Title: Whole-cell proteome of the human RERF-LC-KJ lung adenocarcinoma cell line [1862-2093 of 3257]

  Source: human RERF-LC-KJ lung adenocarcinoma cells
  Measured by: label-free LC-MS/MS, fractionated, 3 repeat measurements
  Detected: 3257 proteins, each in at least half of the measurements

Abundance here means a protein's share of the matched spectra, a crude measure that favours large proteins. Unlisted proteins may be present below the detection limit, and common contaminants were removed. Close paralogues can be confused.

1862. EXOSC10 [Q01780]; 85 ppm
1863. C1orf52 [Q8N6N3]; 85 ppm
1864. ISG20 [Q96AZ6]; 85 ppm
1865. PSMD10 [O75832]; 85 ppm
1866. SRP9 [P49458]; 84 ppm
1867. TOLLIP [Q9H0E2]; 84 ppm
1868. BNIP1 [Q12981]; 84 ppm
1869. SNW1 [Q13573]; 84 ppm
1870. ADRM1 [Q16186]; 84 ppm
1871. ZC3HAV1L [Q96H79]; 84 ppm
1872. TCEA3 [O75764]; 84 ppm
1873. ATP5ME [P56385]; 84 ppm
1874. NUDCD2 [Q8WVJ2]; 84 ppm
1875. PRSS8 [Q16651]; 84 ppm
1876. PPIF [P30405]; 84 ppm
1877. SRP19 [P09132]; 84 ppm
1878. FBP1 [P09467]; 84 ppm
1879. RSU1 [Q15404]; 84 ppm
1880. VPS51 [Q9UID3]; 84 ppm
1881. PTCD3 [Q96EY7]; 84 ppm
1882. LAP3 [P28838]; 84 ppm
1883. TUBB3 [Q13509]; 84 ppm
1884. UACA [Q9BZF9]; 84 ppm
1885. TRAPPC4 [Q9Y296]; 84 ppm
1886. ERBB2 [P04626]; 83 ppm
1887. DCUN1D1 [Q96GG9]; 83 ppm
1888. FNTA [P49354]; 83 ppm
1889. DCPS [Q96C86]; 82 ppm
1890. NIFK [Q9BYG3]; 82 ppm
1891. VPS37B [Q9H9H4]; 82 ppm
1892. CHID1 [Q9BWS9]; 82 ppm
1893. OAS3 [Q9Y6K5]; 82 ppm
1894. FAM162A [Q96A26]; 82 ppm
1895. RAB23 [Q9ULC3]; 82 ppm
1896. NUBP2 [Q9Y5Y2]; 82 ppm
1897. SLIRP [Q9GZT3]; 82 ppm
1898. MRPL4 [Q9BYD3]; 82 ppm
1899. MSLN [Q13421]; 82 ppm
1900. WASF2 [Q9Y6W5]; 82 ppm
1901. UGP2 [Q16851]; 82 ppm
1902. GOLGA4 [Q13439]; 82 ppm
1903. BCL10 [O95999]; 82 ppm
1904. CHMP2B [Q9UQN3]; 82 ppm
1905. PLGRKT [Q9HBL7]; 82 ppm
1906. PTPA [Q15257]; 82 ppm
1907. RAE1 [P78406]; 82 ppm
1908. SNRPE [P62304]; 81 ppm
1909. RBM10 [P98175]; 81 ppm
1910. EPB41L3 [Q9Y2J2]; 81 ppm
1911. LUC7L2 [Q9Y383]; 81 ppm
1912. ADH5 [P11766]; 81 ppm
1913. FAH [P16930]; 81 ppm
1914. PURB [Q96QR8]; 81 ppm
1915. INTS3 [Q68E01]; 81 ppm
1916. LIMCH1 [Q9UPQ0]; 81 ppm
1917. ALDH3A2 [P51648]; 81 ppm
1918. CBS [P35520]; 81 ppm
1919. SRPK1 [Q96SB4]; 81 ppm
1920. CNOT1 [A5YKK6]; 81 ppm
1921. TUBG1 [P23258]; 81 ppm
1922. ASPSCR1 [Q9BZE9]; 81 ppm
1923. VPS16 [Q9H269]; 81 ppm
1924. ACTL6A [O96019]; 80 ppm
1925. ARFGAP1 [Q8N6T3]; 80 ppm
1926. COPS2 [P61201]; 80 ppm
1927. ZNF638 [Q14966]; 80 ppm
1928. WAPL [Q7Z5K2]; 80 ppm
1929. SIN3A [Q96ST3]; 80 ppm
1930. ABHD10 [Q9NUJ1]; 80 ppm
1931. SCAMP2 [O15127]; 80 ppm
1932. SCPEP1 [Q9HB40]; 80 ppm
1933. NDUFB9 [Q9Y6M9]; 80 ppm
1934. PPP6C [O00743]; 79 ppm
1935. GMPR2 [Q9P2T1]; 79 ppm
1936. TIMMDC1 [Q9NPL8]; 79 ppm
1937. VASN [Q6EMK4]; 79 ppm
1938. ACIN1 [Q9UKV3]; 79 ppm
1939. RCC2 [Q9P258]; 79 ppm
1940. RBM15 [Q96T37]; 79 ppm
1941. GMFB [P60983]; 79 ppm
1942. EXOC2 [Q96KP1]; 79 ppm
1943. RFC3 [P40938]; 78 ppm
1944. HMGCL [P35914]; 78 ppm
1945. SELENOS [Q9BQE4]; 78 ppm
1946. RPL36A [P83881]; 78 ppm
1947. CDC73 [Q6P1J9]; 78 ppm
1948. TAX1BP3 [O14907]; 78 ppm
1949. CUL5 [Q93034]; 78 ppm
1950. RNASET2 [O00584]; 78 ppm
1951. SNAPIN [O95295]; 78 ppm
1952. FXR2 [P51116]; 78 ppm
1953. FURIN [P09958]; 78 ppm
1954. MKI67 [P46013]; 78 ppm
1955. SPECC1 [Q5M775]; 78 ppm
1956. RBM27 [Q9P2N5]; 78 ppm
1957. GALNT2 [Q10471]; 78 ppm
1958. FAF2 [Q96CS3]; 77 ppm
1959. SMS [P52788]; 76 ppm
1960. NUDT1 [P36639]; 76 ppm
1961. MRPS34 [P82930]; 76 ppm
1962. CIRBP [Q14011]; 76 ppm
1963. SNRPC [P09234]; 76 ppm
1964. KPNA3 [O00505]; 76 ppm
1965. UCK2 [Q9BZX2]; 76 ppm
1966. ORMDL2 [Q53FV1]; 76 ppm
1967. UQCRB [P14927]; 76 ppm
1968. MRPL44 [Q9H9J2]; 76 ppm
1969. TESC [Q96BS2]; 76 ppm
1970. SNU13 [P55769]; 76 ppm
1971. BCAR3 [O75815]; 76 ppm
1972. ATP2B4 [P23634]; 76 ppm
1973. EXOSC3 [Q9NQT5]; 76 ppm
1974. EXTL2 [Q9UBQ6]; 76 ppm
1975. PPID [Q08752]; 76 ppm
1976. UBE2Z [Q9H832]; 76 ppm
1977. PPP4R2 [Q9NY27]; 76 ppm
1978. EIF2B2 [P49770]; 76 ppm
1979. TOR1B [O14657]; 76 ppm
1980. MRPS25 [P82663]; 76 ppm
1981. CTBP2 [P56545]; 76 ppm
1982. TCOF1 [Q13428]; 76 ppm
1983. PRKRA [O75569]; 75 ppm
1984. YAP1 [P46937]; 75 ppm
1985. THEM6 [Q8WUY1]; 75 ppm
1986. ELOC [Q15369]; 75 ppm
1987. GNA11 [P29992]; 75 ppm
1988. TMEM256 [Q8N2U0]; 75 ppm
1989. PPP1R9B [Q96SB3]; 75 ppm
1990. PDE3A [Q14432]; 75 ppm
1991. CLPTM1L [Q96KA5]; 75 ppm
1992. ECI2 [O75521]; 75 ppm
1993. TSFM [P43897]; 75 ppm
1994. SAMM50 [Q9Y512]; 75 ppm
1995. RNF40 [O75150]; 75 ppm
1996. MEF2D [Q14814]; 75 ppm
1997. BAIAP2 [Q9UQB8]; 75 ppm
1998. CHAMP1 [Q96JM3]; 75 ppm
1999. XPO7 [Q9UIA9]; 75 ppm
2000. WASHC5 [Q12768]; 75 ppm
2001. RBM33 [Q96EV2]; 74 ppm
2002. IRF2BP2 [Q7Z5L9]; 74 ppm
2003. EFL1 [Q7Z2Z2]; 74 ppm
2004. PPP1R7 [Q15435]; 74 ppm
2005. POLDIP3 [Q9BY77]; 74 ppm
2006. ARHGAP35 [Q9NRY4]; 74 ppm
2007. HSDL2 [Q6YN16]; 74 ppm
2008. FAHD1 [Q6P587]; 74 ppm
2009. CTSV [O60911]; 74 ppm
2010. TOMM34 [Q15785]; 73 ppm
2011. U2AF1 [Q01081]; 73 ppm
2012. OSGEP [Q9NPF4]; 73 ppm
2013. STX12 [Q86Y82]; 73 ppm
2014. ATAD1 [Q8NBU5]; 73 ppm
2015. YIF1A [O95070]; 73 ppm
2016. MGST3 [O14880]; 73 ppm
2017. PPIE [Q9UNP9]; 73 ppm
2018. QNG1 [Q5T6V5]; 73 ppm
2019. FN3K [Q9H479]; 73 ppm
2020. HMCES [Q96FZ2]; 73 ppm
2021. REPS1 [Q96D71]; 73 ppm
2022. CPE [P16870]; 73 ppm
2023. COG2 [Q14746]; 72 ppm
2024. PFDN4 [Q9NQP4]; 72 ppm
2025. MAN2B1 [O00754]; 72 ppm
2026. PDCL3 [Q9H2J4]; 72 ppm
2027. CHD1L [Q86WJ1]; 72 ppm
2028. PRKAR2A [P13861]; 72 ppm
2029. PFDN6 [O15212]; 72 ppm
2030. CEACAM5 [P06731]; 72 ppm
2031. CDC42BPG [Q6DT37]; 72 ppm
2032. SNRPF [P62306]; 72 ppm
2033. SH3BGRL3 [Q9H299]; 72 ppm
2034. STRN4 [Q9NRL3]; 72 ppm
2035. NUDT3 [O95989]; 72 ppm
2036. SUPT6H [Q7KZ85]; 72 ppm
2037. KNTC1 [P50748]; 72 ppm
2038. SMPDL3B [Q92485]; 72 ppm
2039. CEBPZ [Q03701]; 72 ppm
2040. H1-2 [P16403]; 72 ppm
2041. CLCC1 [Q96S66]; 72 ppm
2042. CPSF6 [Q16630]; 72 ppm
2043. APOO [Q9BUR5]; 72 ppm
2044. PRPF19 [Q9UMS4]; 72 ppm
2045. CAVIN2 [O95810]; 72 ppm
2046. PAPSS2 [O95340]; 71 ppm
2047. RANBP3 [Q9H6Z4]; 71 ppm
2048. GYS1 [P13807]; 71 ppm
2049. UBLCP1 [Q8WVY7]; 71 ppm
2050. MOCS2 [O96007]; 71 ppm
2051. CBX5 [P45973]; 71 ppm
2052. POGZ [Q7Z3K3]; 71 ppm
2053. CHMP5 [Q9NZZ3]; 71 ppm
2054. ATG3 [Q9NT62]; 71 ppm
2055. CRIP2 [P52943]; 71 ppm
2056. TBCC [Q15814]; 70 ppm
2057. EMC8 [O43402]; 70 ppm
2058. WDR77 [Q9BQA1]; 70 ppm
2059. PNPO [Q9NVS9]; 70 ppm
2060. STX4 [Q12846]; 70 ppm
2061. WDR82 [Q6UXN9]; 70 ppm
2062. WDHD1 [O75717]; 70 ppm
2063. USE1 [Q9NZ43]; 70 ppm
2064. TIMM8B [Q9Y5J9]; 70 ppm
2065. COX7A2 [P14406]; 70 ppm
2066. CPPED1 [Q9BRF8]; 70 ppm
2067. EXOSC2 [Q13868]; 70 ppm
2068. SLC25A10 [Q9UBX3]; 70 ppm
2069. NDUFB11 [Q9NX14]; 70 ppm
2070. MUC19 [Q7Z5P9]; 70 ppm
2071. ARHGEF16 [Q5VV41]; 70 ppm
2072. MRPS18A [Q9NVS2]; 70 ppm
2073. WARS2 [Q9UGM6]; 70 ppm
2074. OTULIN [Q96BN8]; 70 ppm
2075. GLB1 [P16278]; 70 ppm
2076. NDUFA5 [Q16718]; 69 ppm
2077. ATP5PF [P18859]; 69 ppm
2078. SHROOM3 [Q8TF72]; 69 ppm
2079. TRIP4 [Q15650]; 69 ppm
2080. UBE2C [O00762]; 69 ppm
2081. MARK2 [Q7KZI7]; 69 ppm
2082. BAG3 [O95817]; 69 ppm
2083. MTX2 [O75431]; 69 ppm
2084. MRPS27 [Q92552]; 69 ppm
2085. EXOC1 [Q9NV70]; 69 ppm
2086. NDUFB7 [P17568]; 69 ppm
2087. HDGFL2 [Q7Z4V5]; 69 ppm
2088. PLOD3 [O60568]; 69 ppm
2089. DHX57 [Q6P158]; 69 ppm
2090. GIGYF2 [Q6Y7W6]; 69 ppm
2091. VPS18 [Q9P253]; 69 ppm
2092. GRPEL1 [Q9HAV7]; 69 ppm
2093. TBC1D15 [Q8TC07]; 68 ppm